Rhizobium favelukesii LPU83_pLPU83d_0751 (Transcriptional regulator)

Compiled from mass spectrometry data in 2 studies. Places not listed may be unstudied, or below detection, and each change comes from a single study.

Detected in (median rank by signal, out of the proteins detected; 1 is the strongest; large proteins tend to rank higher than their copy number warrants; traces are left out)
* cultured cells	rank 180 of 3300 (1 study)

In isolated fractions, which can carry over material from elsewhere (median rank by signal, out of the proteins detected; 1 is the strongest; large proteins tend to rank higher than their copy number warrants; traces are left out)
* cultured cells, cytosol	rank 140 of 1800 (1 study)
* cultured cells, culture medium	rank 180 of 1000 (1 study)